## HPS6 (Hermansky-Pudlak syndrome 6 protein homolog) in Chlorocebus sabaeus

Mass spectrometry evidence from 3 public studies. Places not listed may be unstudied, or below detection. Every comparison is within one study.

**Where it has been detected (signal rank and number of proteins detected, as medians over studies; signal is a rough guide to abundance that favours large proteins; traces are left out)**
COS-7 cells — no. 3700 of 7900 (1 study)
Vero E6 cells — no. 3100 of 5100 (2 studies, 2200 to 4100)
Vero E6 cells (Chlorocebus sabaeus with Severe acute respiratory syndrome coronavirus 2) — no. 3300 of 5200 (2 studies, 2800 to 3800)